Bos taurus CAPRIN2 (Caprin family member 2)

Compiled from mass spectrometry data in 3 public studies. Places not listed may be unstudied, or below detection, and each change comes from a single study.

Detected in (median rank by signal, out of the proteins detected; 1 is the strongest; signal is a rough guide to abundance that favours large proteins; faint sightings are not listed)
4-6 cell embryo	rank 910 of 1600 (1 study)
testis	rank 2500 of 4400 (1 study)

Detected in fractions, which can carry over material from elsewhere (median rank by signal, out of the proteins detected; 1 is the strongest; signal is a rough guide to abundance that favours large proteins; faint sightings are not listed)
lens cortex, insoluble fraction	rank 250 of 1200 (1 study)

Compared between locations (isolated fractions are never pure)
soluble fraction of lens cortex fiber cells from bovine lenses | outer cortex region 1 vs outer cortex region 2 | 1.5x higher (n=4)